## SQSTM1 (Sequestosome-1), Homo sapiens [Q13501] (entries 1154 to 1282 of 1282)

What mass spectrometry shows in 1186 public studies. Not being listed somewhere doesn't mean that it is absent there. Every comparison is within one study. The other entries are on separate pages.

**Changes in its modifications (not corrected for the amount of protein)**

• S233 phosphorylation (Q13501): human HaCaT cells; 10% serum (10 min) vs untreated: 5.5-fold higher (n=4)
• S233 phosphorylation (Q13501): human PANC-1 pancreatic carcinoma cells; vvDD-IL2 vaccinia virus infection vs mock: 2.2-fold higher (n=4)
• S233 phosphorylation (Q13501): human retinal pigment epithelial cells; okadaic acid vs untreated: 3.4-fold higher (n=3)
• S24 phosphorylation (Q13501): human cardiac myocytes (HCM) in culture; 10% serum (10 min) vs untreated: 9-fold lower (n=4)
• S24 phosphorylation (Q13501): human DLD-1 cells; 10% serum (10 min) vs untreated: 4.2-fold lower (n=4)
• S24 phosphorylation (Q13501): human MCF7 breast cancer cells; long-term oestrogen deprivation (LTED) vs estradiol-supplemented wild type: 3.2-fold lower (n=3)
• S24 phosphorylation (Q13501): human ML-1 cells; 10% serum (10 min) vs untreated: 1.5-fold lower (n=4)
• S24 phosphorylation (Q13501): human MM.1S multiple myeloma cells; 18 nM carfilzomib (24 h) vs DMSO: 47-fold higher (n=3)
• S24 phosphorylation (Q13501): human pancreatic ductal adenocarcinoma cells; copanlisib plus subasumstat (24 h) vs vehicle control (24 h): 2.7-fold higher (n=3)
• S24 phosphorylation (Q13501): human SW-480 colorectal adenocarcinoma cells; LB-100 (4 µM, 12 h) vs untreated: 1.6-fold higher (n=4)
• S249 phosphorylation (Q13501): human WM239a melanoma cells stably expressing BRAF V600E; trametinib (1 µM, 2 h) vs DMSO: 2-fold lower (n=4)
• S266 phosphorylation (Q13501): differentiated human SGBS adipocytes at day 12; 2 µM rosiglitazone vs solvent control: 2.7-fold lower (n=4)
• S266 phosphorylation (Q13501): differentiated human SGBS adipocytes at day 12 vs human SGBS preadipocytes; differentiated adipocytes (solvent) vs preadipocytes: 2.6-fold lower (n=4)
• S272 phosphorylation (Q13501): human 5637 bladder cancer cells; hypoxia and glucose deprivation vs normoxia and glucose-replete: 1.7-fold higher (n=3)
• S272 phosphorylation (Q13501): human 59M ovarian cancer cells; CT45 siRNA vs control siRNA, carboplatin: 1.6-fold higher (n=4)
• S272 phosphorylation (Q13501): human A549-ACE2 cells; SARS-CoV-2 infection (24 h) vs mock: 2.8-fold higher (n=3)
• S272 phosphorylation (Q13501): human H1944 lung adenocarcinoma cells grown after hormone deprivation; hydrocortisone (2.75 µM, 48 h) vs vehicle: 3.8-fold lower (n=3)
• S272 phosphorylation (Q13501): human NCI-H358 lung cancer cells; MRTX1257 (24 h) vs DMSO: 1.5-fold lower (n=4)
• S272 phosphorylation (Q13501): human foreskin fibroblast HFF-1 cells; monkeypox virus infection (12 h) vs mock: 1.6-fold higher (n=5)
• S272 phosphorylation (Q13501): human foreskin fibroblast HFF-1 cells; monkeypox virus infection (24 h) vs mock: 1.5-fold higher (n=5)
• S272 phosphorylation (Q13501): human Jurkat T cells; activation for 18 h vs unstimulated: 2.9-fold higher (n=3)
• S272 phosphorylation (Q13501): human MM.1S multiple myeloma cells; 18 nM carfilzomib (24 h) vs DMSO: 13-fold higher (n=3)
• S272 phosphorylation (Q13501): human OE19 oesophageal adenocarcinoma cells; lapatinib (24 h) vs DMSO: 2.1-fold lower (n=3)
• S272 phosphorylation (Q13501): human OVCAR5 ovarian cancer cells; cisplatin for 24 h vs untreated, V5 control cells: 2.2-fold lower (n=4)
• S272 phosphorylation (Q13501): human OVCAR5 ovarian cancer cells; cisplatin for 24 h vs untreated, V5-CT45 cells: 2.5-fold lower (n=4)
• S272 phosphorylation (Q13501): human pancreatic ductal adenocarcinoma cells; copanlisib plus subasumstat (24 h) vs vehicle control (24 h): 1.7-fold higher (n=3)
• S272 phosphorylation (Q13501): differentiated human SGBS adipocytes at day 12 vs human SGBS preadipocytes; differentiated adipocytes (solvent) vs preadipocytes: 2.5-fold lower (n=4)
• S272 phosphorylation (Q13501): human pluripotent stem cells differentiating into cerebral organoids; 1 day vs 0 min of differentiation: 1.8-fold lower (n=4)
• S272 phosphorylation (Q13501): human pluripotent stem cells differentiating into cerebral organoids; 4 days vs 0 min of differentiation: 2.4-fold lower (n=4)
• S272 phosphorylation (Q13501): human pluripotent stem cells differentiating into cerebral organoids; 8 days vs 0 min of differentiation: 2.2-fold lower (n=4)
• S272 phosphorylation (Q13501): human SW837 colorectal cancer cells; MRTX1257 (72 h) vs DMSO: 1.5-fold lower (n=4)
• S272 phosphorylation (Q13501): human T24 bladder cancer cells; hypoxia and glucose deprivation vs normoxia and glucose-replete: 1.7-fold higher (n=3)
• S275 phosphorylation (Q13501): human 59M ovarian cancer cells; CT45 siRNA vs control siRNA, untreated: 2.4-fold higher (n=4)
• S275 phosphorylation (Q13501): human 59M ovarian cancer cells; CT45 siRNA vs control siRNA, carboplatin: 1.7-fold higher (n=4)
• S276 phosphorylation (Q13501): human 59M ovarian cancer cells; CT45 siRNA vs control siRNA, untreated: 2-fold higher (n=4)
• S276 phosphorylation (Q13501): human 59M ovarian cancer cells; CT45 siRNA vs control siRNA, carboplatin: 2.3-fold higher (n=4)
• S276 phosphorylation (Q13501): human foreskin fibroblast HFF-1 cells; monkeypox virus infection (24 h) vs mock: 2-fold higher (n=5)
• S276 phosphorylation (Q13501): human retinal pigment epithelial cells; USP7 inhibitor (2 h) vs untreated: 1.8-fold higher (n=3)
• S276 phosphorylation (Q13501): human retinal pigment epithelial cells; USP7 inhibitor (4 h) vs untreated: 2.1-fold higher (n=2)
• S276 phosphorylation (Q13501): human retinal pigment epithelial cells; okadaic acid vs untreated: 1.6-fold higher (n=3)
• S276 phosphorylation (Q13501): human RPE1 epithelial cells; DYRK1B-SFB overexpression (doxycycline, 36 h) vs DYRK1B control line: 1.7-fold higher (n=2)
• S277 phosphorylation (Q13501): human pancreatic ductal adenocarcinoma cells; copanlisib plus subasumstat (24 h) vs vehicle control (24 h): 1.9-fold higher (n=3)
• S277 phosphorylation (Q13501): human retinal pigment epithelial cells; USP7 inhibitor (2 h) vs untreated: 1.4-fold higher (n=3)
• S277 phosphorylation (Q13501): human retinal pigment epithelial cells; USP7 inhibitor (4 h) vs untreated: 1.5-fold higher (n=2)
• S28 phosphorylation (Q13501): human RPE-1 retinal pigment epithelial cells; DYRK1A(WT)-SFB overexpression vs parental: 7.2-fold higher (n=4)
• S28 phosphorylation (Q13501): human RPE-1 retinal pigment epithelial cells; kinase-dead DYRK1A(K188R)-SFB vs wild-type DYRK1A-SFB overexpression: 5.6-fold lower (n=4)
• S282 phosphorylation (Q13501): human PANC-1 pancreatic carcinoma cells; vvDD-IL2 vaccinia virus infection vs mock: 1.4-fold higher (n=4)
• S284 phosphorylation (Q13501): human foreskin fibroblast HFF-1 cells; monkeypox virus infection (24 h) vs mock: quantified only in MPXV 24 h (n=5)
• S284 phosphorylation (Q13501): human PANC-1 pancreatic carcinoma cells; vvDD-IL2 vaccinia virus infection vs mock: 1.9-fold higher (n=4)
• S284 phosphorylation (Q13501): human pancreatic ductal adenocarcinoma cells; copanlisib plus subasumstat (24 h) vs vehicle control (24 h): 1.6-fold higher (n=3)
• S288 phosphorylation (Q13501): human PANC-1 pancreatic carcinoma cells; vvDD-IL2 vaccinia virus infection vs mock: 1.6-fold higher (n=4)
• S291 phosphorylation (Q13501): human PANC-1 pancreatic carcinoma cells; vvDD-IL2 vaccinia virus infection vs mock: 1.5-fold higher (n=4)
• S291 phosphorylation (Q13501): human pancreatic ductal adenocarcinoma cells; copanlisib plus subasumstat (24 h) vs vehicle control (24 h): 2-fold higher (n=3)
• S294 phosphorylation (Q13501): human BT-474 cells; 10% serum (10 min) vs untreated: 9.9-fold lower (n=4)
• S306 phosphorylation (Q13501): human HCT116 cells; Salmonella infection (30 min) vs uninfected: 6-fold higher (n=3)
• S306 phosphorylation (Q13501): human HCT116 cells; Salmonella infection (2 h) vs uninfected: 4.4-fold higher (n=3)
• S306 phosphorylation (Q13501): human PANC-1 pancreatic carcinoma cells; vvDD-IL2 vaccinia virus infection vs mock: 1.7-fold higher (n=4)
• S306 phosphorylation (Q13501): human retinal pigment epithelial cells; okadaic acid vs untreated: 1.9-fold higher (n=3)
• S328 phosphorylation (Q13501): human retinal pigment epithelial cells; USP7 inhibitor (2 h) vs untreated: 1.8-fold lower (n=3)
• S328 phosphorylation (Q13501): human retinal pigment epithelial cells; USP7 inhibitor (4 h) vs untreated: 2.1-fold lower (n=2)
• S332 phosphorylation (Q13501): human HMEC-1 microvascular endothelial cells; calcium ionophore-derived EVs (30 min) vs PBS: 1.9-fold lower (n=3)
• S332 phosphorylation (Q13501): human MCF7 breast cancer cells; long-term oestrogen deprivation (LTED) vs estradiol-supplemented wild type: 7.1-fold lower (n=3)
• S332 phosphorylation (Q13501): human MM.1S multiple myeloma cells; 18 nM carfilzomib (24 h) vs DMSO: 9.6-fold higher (n=3)
• S332 phosphorylation (Q13501): human retinal pigment epithelial cells; USP7 inhibitor (2 h) vs untreated: 1.9-fold lower (n=3)
• S332 phosphorylation (Q13501): human retinal pigment epithelial cells; USP7 inhibitor (4 h) vs untreated: 2.1-fold lower (n=2)
• S332 phosphorylation (Q13501): human retinal pigment epithelial cells; okadaic acid vs untreated: 1.6-fold lower (n=3)
• S332 phosphorylation (Q13501): human SW837 colorectal cancer cells; MRTX1257 (72 h) vs DMSO: 1.6-fold lower (n=4)
• S342 phosphorylation (Q13501): human pancreatic ductal adenocarcinoma cells; copanlisib (24 h) vs vehicle control (24 h): 2.5-fold higher (n=3)
• S342 phosphorylation (Q13501): human pancreatic ductal adenocarcinoma cells; copanlisib plus subasumstat (24 h) vs vehicle control (24 h): 4.1-fold higher (n=3)
• S342 phosphorylation (Q13501): human SW-480 colorectal adenocarcinoma cells; LB-100 (4 µM, 12 h) vs untreated: 1.7-fold higher (n=4)
• S343 phosphorylation (Q13501): human PANC-1 pancreatic carcinoma cells; vvDD-IL2 vaccinia virus infection vs mock: 1.5-fold higher (n=4)
• S355 phosphorylation (Q13501): human A549-ACE2 cells; SARS-CoV-2 infection (24 h) vs mock: 3.8-fold higher (n=3)
• S355 phosphorylation (Q13501): human HCT116 cells; Salmonella infection (30 min) vs uninfected: 3.2-fold higher (n=3)
• S355 phosphorylation (Q13501): human HCT116 cells; Salmonella infection for 2 h vs 30 min: 1.8-fold lower (n=3)
• S355 phosphorylation (Q13501): human OVCAR5 ovarian cancer cells; cisplatin for 24 h vs untreated, V5-CT45 cells: 2.1-fold lower (n=4)
• S355 phosphorylation (Q13501): human PANC-1 pancreatic carcinoma cells; vvDD-IL2 vaccinia virus infection vs mock: 1.6-fold higher (n=4)
• S355 phosphorylation (Q13501): human retinal pigment epithelial cells; okadaic acid vs untreated: 7.9-fold higher (n=3)
• S361 phosphorylation (Q13501): human H1944 lung adenocarcinoma cells grown after hormone deprivation; hydrocortisone (2.75 µM, 48 h) vs vehicle: 9.6-fold lower (n=3)
• S361 phosphorylation (Q13501): human HCT116 cells; Salmonella infection (30 min) vs uninfected: 2.2-fold higher (n=3)
• S361 phosphorylation (Q13501): human MDA-MB-231 breast cancer cells; PPP1R9B knockout vs parental cells: 15-fold lower (n=3)
• S361 phosphorylation (Q13501): human PANC-1 pancreatic carcinoma cells; vvDD-IL2 vaccinia virus infection vs mock: 1.5-fold higher (n=4)
• S361 phosphorylation (Q13501): human pancreatic ductal adenocarcinoma cells; copanlisib plus subasumstat (24 h) vs vehicle control (24 h): 2-fold higher (n=3)
• S361 phosphorylation (Q13501): human U251 glioblastoma cells; 10 µM L41 (72 h) vs untreated: 2-fold lower (n=4)
• S361 phosphorylation (Q13501): human U251 glioblastoma cells; 10 µM ALGERNON (72 h) vs untreated: 1.7-fold lower (n=4)
• S365 phosphorylation (Q13501): human PANC-1 pancreatic carcinoma cells; vvDD-IL2 vaccinia virus infection vs mock: 1.9-fold higher (n=4)
• S365 phosphorylation (Q13501): human pancreatic ductal adenocarcinoma cells; copanlisib plus subasumstat (24 h) vs vehicle control (24 h): 2.2-fold higher (n=3)
• S366 phosphorylation (Q13501): human H1944 lung adenocarcinoma cells grown after hormone deprivation; hydrocortisone (2.75 µM, 48 h) vs vehicle: 5.7-fold lower (n=3)
• S366 phosphorylation (Q13501): human HCT116 cells; Salmonella infection (30 min) vs uninfected: 1.6-fold higher (n=3)
• S366 phosphorylation (Q13501): human MDA-MB-231 breast cancer cells; PPP1R9B knockout vs parental cells: 14-fold lower (n=3)
• S366 phosphorylation (Q13501): human MM.1S multiple myeloma cells; 18 nM carfilzomib (24 h) vs DMSO: 14-fold higher (n=3)
• S366 phosphorylation (Q13501): human PANC-1 pancreatic carcinoma cells; vvDD-IL2 vaccinia virus infection vs mock: 1.6-fold higher (n=4)
• S366 phosphorylation (Q13501): human U251 glioblastoma cells; 1 µM L41 (72 h) vs untreated: 8.6-fold higher (n=4)
• S366 phosphorylation (Q13501): human U251 glioblastoma cells; 10 µM L41 (72 h) vs untreated: 6.6-fold higher (n=4)
• S366 phosphorylation (Q13501): human U251 glioblastoma cells; 10 µM ALGERNON (72 h) vs untreated: 6.4-fold higher (n=4)
• S370 phosphorylation (Q13501): human PANC-1 pancreatic carcinoma cells; vvDD-IL2 vaccinia virus infection vs mock: 5-fold higher (n=4)
• T269 phosphorylation (Q13501): human 59M ovarian cancer cells; CT45 siRNA vs control siRNA, untreated: 2.9-fold higher (n=4)
• T269 phosphorylation (Q13501): human 59M ovarian cancer cells; CT45 siRNA vs control siRNA, carboplatin: 2.5-fold higher (n=4)
• T269 phosphorylation (Q13501): human A549-ACE2 cells; SARS-CoV-2 infection (24 h) vs mock: 2.6-fold higher (n=3)
• T269 phosphorylation (Q13501): washed blood platelets from healthy adult volunteers; CRP-XL (10 µg/ml, 5 min) vs resting: 1.4-fold lower (n=5)
• T269 phosphorylation (Q13501): human cardiac myocytes (HCM) in culture; 10% serum (10 min) vs untreated: 1.6-fold lower (n=4)
• T269 phosphorylation (Q13501): human HaCaT cells; 10% serum (10 min) vs untreated: 1.9-fold lower (n=4)
• T269 phosphorylation (Q13501): human HMEC-1 microvascular endothelial cells; calcium ionophore-derived EVs (30 min) vs PBS: 2.7-fold lower (n=3)
• T269 phosphorylation (Q13501): human MDA-MB-231 breast cancer cells; PPP1R9B knockout vs parental cells: 2.9-fold lower (n=3)
• T269 phosphorylation (Q13501): human MIA PaCa-2 pancreatic cancer cells; MRTX1257 (24 h) vs DMSO: 1.8-fold higher (n=4)
• T269 phosphorylation (Q13501): human MM.1S multiple myeloma cells; 18 nM carfilzomib (24 h) vs DMSO: 18-fold higher (n=3)
• T269 phosphorylation (Q13501): human OVCAR5 ovarian cancer cells; cisplatin for 24 h vs untreated, V5 control cells: 4.1-fold higher (n=4)
• T269 phosphorylation (Q13501): human pancreatic ductal adenocarcinoma cells; copanlisib (24 h) vs vehicle control (24 h): 2-fold higher (n=3)
• T269 phosphorylation (Q13501): human pancreatic ductal adenocarcinoma cells; copanlisib plus subasumstat (24 h) vs vehicle control (24 h): 3.2-fold higher (n=3)
• T269 phosphorylation (Q13501): human retinal pigment epithelial cells; USP7 inhibitor (2 h) vs untreated: 1.3-fold higher (n=3)
• T269 phosphorylation (Q13501): human retinal pigment epithelial cells; USP7 inhibitor (4 h) vs untreated: 1.4-fold higher (n=2)
• T269 phosphorylation (Q13501): human RPE1 epithelial cells; DYRK1B-SFB overexpression (doxycycline, 36 h) vs DYRK1B control line: 1.7-fold higher (n=2)
• T269 phosphorylation (Q13501): differentiated human SGBS adipocytes at day 12; 2 µM rosiglitazone vs solvent control: 1.5-fold lower (n=4)
• T269 phosphorylation (Q13501): human skin-derived mast cells cultured from skin; SCF (8 min) vs untreated: 1.7-fold lower (n=3)
• T269 phosphorylation (Q13501): human skin-derived mast cells cultured from skin; SCF (30 min) vs untreated: 1.8-fold lower (n=3)
• T269 phosphorylation (Q13501): human skin-derived mast cells cultured from foreskin tissue; SCF (8 min) vs untreated: 1.7-fold lower (n=3)
• T269 phosphorylation (Q13501): human skin-derived mast cells cultured from foreskin tissue; SCF (30 min) vs untreated: 1.8-fold lower (n=3)
• T269 phosphorylation (Q13501): human pluripotent stem cells differentiating into cerebral organoids; 1 day vs 0 min of differentiation: 1.8-fold lower (n=4)
• T269 phosphorylation (Q13501): human pluripotent stem cells differentiating into cerebral organoids; 4 days vs 0 min of differentiation: 2.6-fold lower (n=4)
• T269 phosphorylation (Q13501): human pluripotent stem cells differentiating into cerebral organoids; 8 days vs 0 min of differentiation: 2.4-fold lower (n=4)
• T269 phosphorylation (Q13501): human SW-480 colorectal adenocarcinoma cells; LB-100 (4 µM, 12 h) vs untreated: 1.8-fold higher (n=4)
• T269 phosphorylation (Q13501): human T24 bladder cancer cells; hypoxia and glucose deprivation vs normoxia and glucose-replete: 3.5-fold higher (n=3)
• T269 phosphorylation (Q13501): CMAS knockout THP-1 macrophages stimulated with LPS; lipid-tethered Siglec-9 glycopolypeptide vs vehicle, both with LPS for 5 min: 1.5-fold lower (n=3)
• T269 phosphorylation (Q13501): human U251 glioblastoma cells; 1 µM L41 (72 h) vs untreated: 2.8-fold lower (n=4)
• T269 phosphorylation (Q13501): human U251 glioblastoma cells; 10 µM L41 (72 h) vs untreated: 5.7-fold lower (n=4)
• T269 phosphorylation (Q13501): human U251 glioblastoma cells; 10 µM ALGERNON (72 h) vs untreated: 4.4-fold lower (n=4)
• T269 phosphorylation (Q13501): orthotopic xenograft tumours of human HPAF-II pancreatic cancer cells in NSG mice; ETC-159 (56 h) vs vehicle: 1.9-fold lower (n=5)
• T269 and/or S272 phosphorylation (Q13501): human U2OS cells; longdaysin (10 µM, 48 h) vs DMSO: 1.4-fold higher (n=3)
• T278 phosphorylation (Q13501): human PANC-1 pancreatic carcinoma cells; vvDD-IL2 vaccinia virus infection vs mock: 1.3-fold higher (n=4)
• Y433 phosphotyrosine (Q13501): human TMD8 lymphoma cells expressing BTK; pirtobrutinib vs DMSO in BTK L528W cells: 1.8-fold higher (n=3)